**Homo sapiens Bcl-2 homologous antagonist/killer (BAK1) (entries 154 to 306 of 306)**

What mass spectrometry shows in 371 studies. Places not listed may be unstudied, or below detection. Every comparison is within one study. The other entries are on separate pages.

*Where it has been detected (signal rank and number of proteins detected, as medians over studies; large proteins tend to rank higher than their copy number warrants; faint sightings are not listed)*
* KM12 cells | #4100 of 6700 (1 study)
* naive T cells | #3700 of 5400 (1 study)
* PEO1 cells | #4000 of 6300 (1 study)
* cardiac endothelial cells | #4600 of 8400 (1 study)
* HAP1 cells | #4300 of 7300 (4 studies, 2900 to 5600)
* H1299 cells | #4400 of 7500 (2 studies, 3900 to 4900)
* K562 cells | #4300 of 7000 (6 studies, 3800 to 5000)
* MCF-7 cells | #4400 of 7400 (9 studies, middle half 3600 to 4600)
* glioma stem cells | #4700 of 8500 (2 studies, 3000 to 6400)
* MDA-MB-468 cells | #4200 of 6700 (3 studies, 3200 to 4700)
* hepatic stellate cells | #4100 of 6400 (1 study)
* HMC3 cells | #4600 of 8100 (2 studies, 3700 to 5500)
* GP2d cells | #4300 of 6700 (1 study)
* iPSC-derived neurons | #4200 of 6600 (1 study)
* colorectal tumor | #4700 of 8000 (2 studies, 2700 to 6600)
* enteroids | #4200 of 6300 (1 study)
* HUVEC | #4500 of 7500 (4 studies, 4200 to 5500)
* transplanted colon organoids | #4300 of 6700 (1 study)
* iPSC-derived cardiac cells | #4300 of 6800 (1 study)
* cultured adipocytes | #4100 of 6000 (1 study)
* A375 cells | #4200 of 6100 (5 studies, 2900 to 6200)
* lung endothelial cells | #5000 of 8500 (1 study)
* H460 cells | #4400 of 6500 (1 study)
* OVCAR-3 cells | #5100 of 8700 (2 studies, 4700 to 5400)
* SK-MEL-28 cells | #5700 of 11000 (1 study)
* HFF-1 cells | #4400 of 6500 (2 studies, 2700 to 6200)
* SK-N-BE(2) cells | #4800 of 7600 (1 study)
* aortic endothelial cells | #5100 of 8600 (1 study)
* SW1463 cells | #5100 of 8600 (1 study)
* WM239A cells | #4700 of 7100 (1 study)
* SW480 cells | #5000 of 7900 (3 studies, 3100 to 5800)
* SW620 cells | #5000 of 7900 (1 study)
* cultured breast cell line | #4700 of 6900 (1 study)
* COR-L24 cells | #5200 of 8500 (1 study)
* MCF7 and T47D cells | #4900 of 7400 (1 study)
* cholangiocytes | #5000 of 7500 (1 study)
* cerebral organoids | #5100 of 7800 (1 study)
* DLD-1 cells | #5500 of 8900 (3 studies, 2000 to 5700)
* HMy2.C1R cells | #5100 of 7700 (1 study)
* ovarian tumor | #5200 of 8100 (2 studies, 4900 to 5600)
* A549 cells | #5500 of 8700 (4 studies, 3800 to 5700)
* HT-1080 cells | #5300 of 8200 (3 studies, 3500 to 6100)
* colon organoids | #5100 of 7400 (1 study)
* kidney endothelial cells | #5500 of 8500 (1 study)
* HT-29 cells | #5700 of 9100 (3 studies, 2400 to 5700)
* gastric cancer cell lines | #5200 of 7500 (1 study)
* 293T cells (Homo sapiens with Severe acute respiratory syndrome coronavirus 2) | #5200 of 7600 (1 study)
* 293T cells | #5200 of 7600 (1 study)
* pancreatic tumor | #5300 of 7600 (1 study)
* Huh7 cells | #5300 of 7600 (3 studies, 1300 to 5600)
* Huh7 cells (Homo sapiens with Severe acute respiratory syndrome coronavirus 2) | #5300 of 7600 (1 study)
* brain endothelial cells | #5600 of 8500 (1 study)
* lung | #5800 of 8800 (3 studies, 3700 to 6700)
* JJN-3 cells | #5700 of 8400 (1 study)
* SNU-C5 cells (Homo sapiens with Escherichia coli) | #5900 of 9100 (1 study)
* TT cells | #5600 of 8100 (1 study)
* lentoid bodies | #5800 of 8700 (1 study)
* D283 Med cells | #6200 of 9600 (1 study)
* kidney tubular epithelial cells | #6200 of 9200 (1 study)
* LS180 cells | #7000 of 11000 (1 study)
* 1321N1 cells | #7500 of 11000 (1 study)

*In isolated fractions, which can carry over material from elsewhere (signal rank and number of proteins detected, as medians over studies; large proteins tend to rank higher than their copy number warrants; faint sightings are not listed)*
* P493-6 cells, membranes | #330 of 2700 (1 study)
* HEK293 cells, mitochondria | #700 of 6900 (3 studies, 520 to 1100)
* HEK293T cells, mitochondria | #550 of 2800 (2 studies, 450 to 640)
* induced pluripotent stem cells, mitochondria-enriched membranes | #660 of 3300 (1 study)
* N/TERT keratinocytes, cell surface | #660 of 2800 (1 study)
* MDA-MB-231 cells, membranes | #820 of 4300 (1 study)
* HAP1 cells, mitochondria | #680 of 2700 (1 study)
* iPSC-derived cardiac fibroblast matrix, decellularized extracellular matrix | #1300 of 5700 (1 study)
* U2OS cells, mitochondrial membranes | #1100 of 3600 (1 study)
* neuroblastoma xenograft, plasma membrane | #1300 of 4500 (1 study)
* glioblastoma cells, mitochondria-associated membranes | #1700 of 7500 (1 study)

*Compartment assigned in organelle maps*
* mitochondrion | NCI-H1568 cells, NCI-H1975 cells, NCI-H2009 cells, NCI-H727 cells, Flp-In 293 cells, MRC-5 cells, fibroblasts, U2OS cells, HEK293 cells, THP-1 cells, A549 cells
* mitochondrial membrane | HCC827 cells, MCF7 cells, NCI-H322 cells, U251 cells

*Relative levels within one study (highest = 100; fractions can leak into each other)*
* upper aerodigestive tract cancer cell lines 100, pancreas cancer cell lines 71, urinary tract cancer cells 65, autonomic ganglia cancer cell lines 64, down to haematopoietic and lymphoid cancer cell lines 35
* HCC1419 cells 100, MDA-MB-157 cells 96, SUM149PT cells 80, HCC1143 cells 70, down to CAL-51 cells 49
* TALL-104 cells 100, PEER cells 60, COG-LL-356h cells 59, MOLT-4 cells 57, down to MN-60 cells 23
* KYSE-270 cells 100, SU.86.86 cells 92, COR-L24 cells 28, TT cells 20
* MIA PaCa-2 cells 100, AsPC-1 cells 19, PANC-1 cells 14, SW1990 cells 8, down to HPAC cells 2
* OVSAHO cells 100, CaOV3 cells 53, NIH:OVCAR-3 cells 28
* fractions of MDA-MB-231 cells: motile vesicles 100, blebbisomes 99, large extracellular vesicles 49, small extracellular vesicles 2

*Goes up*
* human 1BR3-hTERT immortalized fibroblasts | 6 Gy irradiation (48 h) vs untreated, in PBRM1 knockout cells | 1.4-fold (n=2)
* human ASC/TERT1 adipose-derived mesenchymal stem cells carrying an empty vector | osteogenic induction for 14 days vs growth medium (day 0), mock control cells | 4-fold (n=3)
* cultured human brain endothelial cells | interferon gamma vs untreated | 1.5-fold (n=3)
* differentiated epithelial cells of human colon organoids grown in vitro vs stem cells of human colon organoids grown in vitro | differentiated cells vs stem cells | 1.7-fold (n=3)
* human cultured cells | cysteine vs untreated | 1.7-fold (n=3)
* extracellular matrix purified from cultured human dermal fibroblasts with inducible shRNA, treated with sorbitol | doxycycline-induced anti-PRSS35 shRNA vs anti-PRSS35 shRNA without doxycycline (DMSO) | 1.8-fold (n=3)
* adipocytes differentiated in culture from stromal vascular fraction cells of human subcutaneous adipose tissue | rosiglitazone vs solvent control | 1.6-fold (n=7)
* laser-microdissected epithelial cells from human fallopian tube lesions and high-grade serous carcinoma | STIL vs FOXJ1-negative epithelium | 1.6-fold (n=8)
* laser-microdissected epithelial cells from human fallopian tube lesions and high-grade serous carcinoma | p53 signature vs FOXJ1-negative epithelium | 1.6-fold (n=5)
* laser-microdissected epithelial cells from human fallopian tube lesions and high-grade serous carcinoma | invasive carcinoma vs FOXJ1-negative epithelium | 2.1-fold (n=6)
* human gingival fibroblasts cultured in vitro | HSV-1 infection 48 h vs 0 h | 1.6-fold (n=3)
* human gingival fibroblasts cultured in vitro | HSV-1 infection 72 h vs 0 h | 1.6-fold (n=3)
* human HCT116 cells with auxin-inducible degron-tagged UPF1 | auxin-induced UPF1 depletion (24 h) vs DMSO | 2.5-fold (n=4)
* human Huh7 hepatoma cells | MERS-CoV infection (24 h) vs mock | 1.5-fold (n=3)
* proliferative early-passage human IMR90 lung fibroblasts | Inflachromene (5 days) vs untreated | 2.4-fold (n=3)
* proliferative early-passage human IMR90 lung fibroblasts | hydrogen peroxide (2 h, lysed 24 h later) vs untreated | 1.6-fold (n=3)
* human iPSC-derived cardiomyocytes | day 60 vs day 5 of maturation, wild type | 6.7-fold (n=3)
* human Ff-I01 iPSCs differentiated into hepatocyte-like cells in 2D culture | day 4 of differentiation vs day 0 iPSCs | 1.9-fold (n=2)
* human Ff-I01 iPSCs differentiated into hepatocyte-like cells in 2D culture | day 7 of differentiation vs day 0 iPSCs | 2.6-fold (n=3)
* human Ff-I01 iPSCs differentiated into hepatocyte-like cells in 2D culture | day 9 of differentiation vs day 0 iPSCs | 2.3-fold (n=3)
* human Ff-I01 iPSCs differentiated into hepatocyte-like cells in 2D culture | day 11 of differentiation vs day 0 iPSCs | 2.3-fold (n=3); this study has 3 more such comparisons
* liver tissue from patients with hepatocellular carcinoma | hepatocellular carcinoma tumor vs adjacent non-tumor tissue | 1.9-fold (n=124)
* formalin-fixed paraffin-embedded liver tissue from patients with hepatocellular carcinoma | lymphocyte-rich hepatocellular carcinoma vs adjacent normal tissue | 2.5-fold (n=13)
* human LX-2 hepatic stellate cell line lysates | TGF-β1 vs untreated | 1.8-fold (n=6)
* human MCF7 breast cancer cells | tamoxifen-resistant (TAMR) vs parental, both serum-starved and unstimulated | 2-fold (n=3)
* human MDA-MB-231 breast cancer cells | palbociclib (7 days) vs DMSO, in serum-containing medium | 1.8-fold (n=2)
* human MDA-MB-231 breast cancer cells | palbociclib (7 days) vs DMSO, serum-free medium for the last 24 h | 1.7-fold (n=3)
* human MDA-MB-231 breast cancer cells | CASP3 shRNA vs scrambled shRNA, 3 days after transduction | 1.3-fold (n=2)
* WHO grade I meningioma tumour tissue from patients | formalin-fixed paraffin-embedded vs fresh frozen preservation | 1.7-fold (n=8)
* in vitro polarized macrophages derived from blood monocytes of healthy donors | M1 polarization (LPS + IFN-gamma) vs M2 polarization (IL-4 + IL-13) | 2.1-fold (n=3)
* human OMM2.5 uveal melanoma cells expressing Cas9 with a doxycycline-inducible CDS2 sgRNA | doxycycline-induced CDS2 knockout vs DMSO vehicle | 1.6-fold (n=3)
* human PaTu-8902 pancreatic cancer cells | 500 nM brequinar (7 days) vs DMSO | 1.4-fold (n=3)
* human PaTu-8902 pancreatic cancer cells | 5 uM brequinar (7 days) vs DMSO | 1.5-fold (n=3)
* human SH-SY5Y neuroblastoma cells | differentiated vs undifferentiated, wild type | 2.6-fold (n=3)
* human SH-SY5Y neuroblastoma cells | differentiation for 10 days vs undifferentiated, wild type | 2.3-fold (n=3)
* human SNU-C5 colorectal cancer cells | IFNγ priming vs no priming, both infected with EPEC-1 for 2 h | 1.5-fold (n=2)
* human SW1222 colorectal cancer cells | hypoxia vs normoxia, both at pH 6.4 | 1.9-fold (n=3)
* PMA-differentiated human THP-1 macrophages vs human THP-1 cells | PMA-differentiated M0 macrophages vs undifferentiated THP-1 monocytes | 5.3-fold (n=3)
* human U251 glioblastoma cells under continuous temozolomide treatment | temozolomide for 6 days vs untreated | 1.6-fold (n=5)
* human U-2 OS osteosarcoma cells | IFN-γ (24 h) vs untreated control at 24 h | 2.3-fold (n=3)

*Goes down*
* human 22Rv1 prostate cancer cells vs human RWPE-1 benign prostate epithelial cells | 22Rv1 prostate cancer cells vs benign RWPE-1 cells, both in MEM | 2.9-fold (n=3)
* embryoid bodies differentiated from human hi12 iPSCs vs human hi12 induced pluripotent stem cells | embryoid bodies vs iPSCs | 1.4-fold (n=3)
* immature hepatocytes (day 16 of differentiation) derived from human embryonic stem cells | HNF4A DNA-binding domain deletion vs wild type, at day 16 | 1.7-fold (n=4)
* human HepG2 hepatoma cells | diclofenac vs DMSO vehicle | 2.3-fold (n=3)
* human HT-29 colorectal adenocarcinoma cells | 25 µM mitragynine (24 h) vs DMSO vehicle | 1.9-fold (n=5)
* human HT-29 colorectal adenocarcinoma cells | 50 µM mitragynine (24 h) vs DMSO vehicle | 1.9-fold (n=5)
* human hiPSC-derived Ngn2-induced neurons vs human hiPSCs | Ngn2-induced neurons (18 days) vs hiPSCs | 2.7-fold (n=2)
* H9 human embryonic stem cells differentiating into induced neurons by NGN2 induction | day 6 vs day 0 of neuronal differentiation | 1.5-fold (n=2)
* H9 human embryonic stem cells differentiating into induced neurons by NGN2 induction | day 8 vs day 0 of neuronal differentiation | 2.4-fold (n=2)
* H9 human embryonic stem cells differentiating into induced neurons by NGN2 induction | day 10 vs day 0 of neuronal differentiation | 3.3-fold (n=2)
* H9 human embryonic stem cells differentiating into induced neurons by NGN2 induction | day 12 vs day 0 of neuronal differentiation | 4.3-fold (n=2)
* human iPSC-derived cells carrying doxycycline-inducible NGN2, cultured feeder-free | day 7 of neuronal induction vs undifferentiated iPSCs | 3.3-fold (n=3)
* human iPSC-derived cells carrying doxycycline-inducible NGN2, cultured feeder-free | day 14 of neuronal induction vs undifferentiated iPSCs | 2.6-fold (n=3)
* fresh-frozen tumour tissue from patients with liver or bile duct cancers | hepatocellular carcinoma vs intrahepatic cholangiocarcinoma on normal liver | 2.1-fold (n=6)
* human LNCaP prostate cancer cells vs human RWPE-1 benign prostate epithelial cells | LNCaP prostate cancer cells vs benign RWPE-1 cells, both in MEM | 3-fold (n=3)
* human MCF7 breast cancer cells | STARD7 shRNA knockdown vs control shRNA | 1.9-fold (n=3)
* human MM.1S multiple myeloma cells | pomalidomide (24 h) vs DMSO | 1.7-fold (n=2)
* human MM.1S multiple myeloma cells | YKL-06-102 (24 h) vs DMSO | 1.4-fold (n=2)
* primary human monocyte-derived macrophages differentiated in vitro from blood CD14+ monocytes | M2a (M-CSF, then IL-4 and IL-13) vs M1 (GM-CSF, then LPS and IFN-γ) | 4-fold (n=4)
* human OCI-Ly8 diffuse large B cell lymphoma cells | EZH2 inhibitor vs DMSO | 1.5-fold (n=4)
* human U1 promonocytic cells latently infected with HIV-1 | DON vs untreated | 1.4-fold (n=3)

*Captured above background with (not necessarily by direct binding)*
* anti-FLAG pull-downs of mitochondria from human HEK293 Flp-In T-REx cells | FLAG-TOM20 pull-down vs control pull-down | 5.9-fold (n=4)
* anti-FLAG pull-downs from human HEK293T cells | FLAG-USP19 pull-down vs FLAG-MXRA8 pull-down | 3.4-fold (n=4)
* anti-FLAG pull-downs from mitochondria of human HEK293T cells | TOMM22-FLAG pull-down vs empty vector pull-down | 6.9-fold (n=4)
* anti-FLAG pull-downs from mitochondria of human HEK293T cells | TOMM22-FLAG pull-down vs empty vector pull-down, both after tBu-PhoX crosslinking | 65-fold (n=5)
* immunoprecipitates from human U2OS cells | MCL1 pull-down vs control IgG, in control siRNA cells | quantified only in MCL1 IP, control siRNA (n=3)
* immunoprecipitates from human U2OS cells | MCL1 pull-down vs control IgG, in HUWE1 siRNA cells | quantified only in MCL1 IP, HUWE1 knockdown (n=3)

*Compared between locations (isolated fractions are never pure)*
* Homo sapiens | blood outgrowth endothelial cells vs umbilical vein endothelial cells, both untreated | 2.1-fold higher (n=3)
* Homo sapiens CD4+ T cells | membrane/organelle fraction vs cytosol, resting cells | 3.3-fold higher (n=3)
* Homo sapiens | cultured fibroblasts vs cultured keratinocytes | 2.7-fold lower (n=5)
* Homo sapiens | HLE cells vs PH5CH hepatocytes | 2.5-fold lower (n=3)
* extracellular vesicles from human MDA-MB-231 breast cancer cells | MoVes vs small EVs | 61-fold higher (n=3)